== Methionyl-tRNA formyltransferase (fmt), Bacillus subtilis ==

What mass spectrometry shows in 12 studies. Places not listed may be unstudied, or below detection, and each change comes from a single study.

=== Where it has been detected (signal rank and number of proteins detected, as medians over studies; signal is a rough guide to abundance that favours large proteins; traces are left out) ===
spores and germinating cells — no. 270 of 1500 (1 study)
cultured cells — no. 380 of 1700 (7 studies, 270 to 580)
pellicle biofilm — no. 500 of 2500 (1 study)
spores — no. 450 of 1500 (2 studies, 400 to 490)

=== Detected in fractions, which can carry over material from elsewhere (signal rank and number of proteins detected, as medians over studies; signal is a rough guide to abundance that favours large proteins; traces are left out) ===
cultured cells, soluble fraction — no. 460 of 1700 (1 study)

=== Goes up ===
crude membrane fraction of Bacillus subtilis 168 carrying pRAG3::isaA grown in LB medium | subtilin-induced IsaA production (2 h) vs non-induced | quantified only in IsaA induced (n=3)